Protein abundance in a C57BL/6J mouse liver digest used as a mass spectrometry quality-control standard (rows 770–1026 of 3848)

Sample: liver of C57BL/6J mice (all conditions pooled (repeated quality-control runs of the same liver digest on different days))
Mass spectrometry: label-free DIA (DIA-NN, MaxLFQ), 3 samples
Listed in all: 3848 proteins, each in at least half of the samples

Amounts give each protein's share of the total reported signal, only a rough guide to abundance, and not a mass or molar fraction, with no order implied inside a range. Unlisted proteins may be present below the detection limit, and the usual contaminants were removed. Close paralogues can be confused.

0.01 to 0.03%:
Aacs
Aars1
Abcb11
Acaca
Acadsb
Acbd5
Acot3
Acp1
Acy1
Afdn
Agpat2
Ak4
Aldh16a1
Anp32a
Anxa4
Ap2a1
Ap2a2
Ap2m1
Apeh
Apoc3
Arf6
Arpc5l
Asgr1
Asgr2
Aspg
Atad3a
Atic
Atp11c
Atp2a2
Bbox1
Blmh
Bpnt1
C1qbp
C3
Cand1
Capza2
Ccs
Cct6a
Cct7
Cdc42
Cept1
Ces1c
Chchd2
Clic4
Clta
Cluh
Cnpy2
Col4a2
Col6a1
Copb1
Copb2
Coq8a
Coro1b
Cpne3
Cstb
Ctnna1
Ctsc
Ctsh
Cyp2b9
Cyp2c38
Cyp2j5
Cyp4f14
Cyp51a1
Ddx5
Derl1
Dhcr24
Dnaja3
Dnajb11
Dnajc3
Ehd1
Eif3a
Eif3b
Eif3c
Eif3j1/Eif3j2
Eif4a2
Eif4b
Eif6
Elob
Endog
Eppk1
Erap1
Erp44
Etf1
Ewsr1
Fahd2a
Farsb
Fbl
Fdx1
Fech
Fgg
Fkbp15
Fkbp1a
Fkbp3
Fkbp4
Fn1
Fus
Galk1
Gcat
Gckr
Gclm
Gdi1
Gjb1
Gk
Gldc
Glod4
Glrx5
Gnb2
Gpd1l
Gpd2
Grpel1
Gstm6
Gstm7
H2-D1
H6pd
Hacd3
Hdgf
Hmgcs1
Hnrnpl
Hnrnpm
Hp
Hrg
Hsd17b11
Hsdl2
Hspa4
Hykk
Iars2
Idh3a
Idi1
Isg15
Isoc1
Keg1
Kpnb1
Kyat1
Lamp2
Lasp1
Lipa
Lman2
Lmnb1
Lta4h
Mlycd
Mogs
Mpst
Mtarc1
Mtdh
Mtnd4
Mup3
Myo1c
Naxe
Ncl
Ndufa12
Ndufa3
Ndufa5
Ndufa6
Ndufa7
Ndufb3
Ndufb6
Ndufb9
Ndufs5
Ndufs8
Nit1
Nono
Npm1
Oplah
Pafah1b2
Pcbd2
Pctp
Pcyox1
Pdcd6ip
Pdia5
Pdxk
Phyh
Pld4
Plpbp
Pm20d1
Pmm2
Ppa2
Ppm1l
Prdx4
Preb
Prodh2
Prps1
Psma3
Psmb5
Psmb7
Psmb8
Psmc2
Psmc5
Psmc6
Psmd14
Psmd2
Psmd6
Ptbp1
Ptgr2
Protein C19orf12 homolog (Q8WUR0)
Rab14
Rab18
Rab1b
Rab5a
Rac1
Rad23b
Rbbp9
Rbm25
Rdh11
Rhoa
Rmdn1
Rps17
Rtcb
Rtn3
Samm50
Scarb1
Scarb2
Scd1
Sdhc
Sec22b
Sec23a
Sec31a
Sec61a1
Serpina3k
Sfpq
Sfxn2
Sh3bgrl
Slc22a27
Snrpb/Snrpn
Snrpd2
Snrpd3
Snrpg
Snx2
Spcs2
Sptan1
Srsf1
Srsf7
St13
Stat1
Tagln2
Tat
Tecr
Tfam
Thnsl2
Thrsp
Tln1
Tmed4
Tmed9
Tmem30b
Tpp1
Tpt1
Tubb5
Txndc17
Txndc5
Ufm1
Ugt1a6
Umps
Urad
Usp5
Vars1
Vps35
Vwa8
Ybx1